upb-1 CN hydrolase domain-containing protein in Caenorhabditis elegans

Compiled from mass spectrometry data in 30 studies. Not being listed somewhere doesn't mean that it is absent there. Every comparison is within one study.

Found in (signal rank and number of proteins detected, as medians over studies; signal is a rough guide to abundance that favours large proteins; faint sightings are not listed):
  whole organism; no. 340 of 4100 (6 studies, 230 to 690)
  whole body; no. 290 of 1800 (9 studies, middle half 260 to 450)
  whole animal; no. 460 of 4300 (5 studies, 180 to 750)
  young adult; no. 510 of 4900 (3 studies, 380 to 700)
  whole body (Caenorhabditis elegans with Salmonella enterica); no. 130 of 320 (1 study)
  larva; no. 490 of 3300 (1 study)
  dauer larva; no. 520 of 3100 (1 study)
  whole worm; no. 500 of 1400 (1 study)
  adult worm; no. 620 of 2100 (1 study)
  gonad; no. 710 of 2500 (1 study)
  L4 larva; no. 650 of 1700 (1 study)

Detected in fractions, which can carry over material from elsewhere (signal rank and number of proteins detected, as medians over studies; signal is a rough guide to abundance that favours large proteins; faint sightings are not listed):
  whole animal, insoluble fraction; no. 180 of 3900 (1 study)
  whole-animal lysate, soluble fraction; no. 300 of 4000 (1 study)
  whole-animal lysate, insoluble fraction; no. 380 of 2700 (1 study)
  whole animal, polysomes; no. 550 of 2900 (1 study)

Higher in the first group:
  adult day 5 vs adult day 1 — single whole adult Caenorhabditis elegans worms — 2.5× (n=11)
  added Sip1 vs no added chaperone — insoluble fraction of lysate from non-synchronized hsp-17 deletion Caenorhabditis elegans heated at 37 °C — 2.1× (n=4)
  daf-2(e1370) vs wild type, both at day 15 of adulthood — whole adult C. elegans worms — 1.8× (n=4)

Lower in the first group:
  adult day 10 vs adult day 5 — single whole adult Caenorhabditis elegans worms — 1.8× (n=10)
  day 6 vs day 0, wild type — insoluble protein aggregates from Caenorhabditis elegans — 1.7× (n=3)
  ufd-3 mutant vs wild type — whole Caenorhabditis elegans worms — 1.7× (n=3)
  day 15 vs day 1 of adulthood, wild type — whole adult C. elegans worms — 2.1× (n=4)
  adult day 12 vs adult day 2, both control RNAi — whole adult Caenorhabditis elegans worms fed E. coli HT115 — 1.5× (n=5)
  200 µg/mL silica nanoparticles vs water mock control — whole 4-day-old adult Caenorhabditis elegans EG1285 unc-47p::GFP GABAergic reporter worms — 2.6× (n=6)
  metformin (100 mM) vs untreated, in wild-type worms — whole wild-type Caenorhabditis elegans worms grown on E. coli — 1.6× (n=3)

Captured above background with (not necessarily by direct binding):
  Sip1 pull-down vs pre-immune serum control, at 20 °C — antiserum co-immunoprecipitations from lysate of mixed-stage Caenorhabditis elegans worms — 3.5× (n=3)
  Hsp16.2 pull-down vs pre-immune serum control, at 20 °C — antiserum co-immunoprecipitations from lysate of mixed-stage Caenorhabditis elegans worms — 6.3× (n=3)
  Hsp16.2 pull-down vs pre-immune serum control, at 37 °C — antiserum co-immunoprecipitations from lysate of mixed-stage Caenorhabditis elegans worms — 3.1× (n=3)

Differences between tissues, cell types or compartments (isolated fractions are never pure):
  gonad vs intestine, single-worm tissue — Caenorhabditis elegans — 8.3× higher (n=6)